# NCU07421 – RRM domain-containing protein in Neurospora crassa

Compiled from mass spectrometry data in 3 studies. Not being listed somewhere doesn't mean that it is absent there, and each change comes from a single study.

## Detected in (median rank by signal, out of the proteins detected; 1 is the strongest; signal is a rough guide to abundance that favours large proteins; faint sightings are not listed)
conidia | no. 1300 of 3600 (1 study)
mycelium | no. 1500 of 3600 (1 study)
cultured cells | no. 1600 of 3200 (2 studies, 1500 to 1800)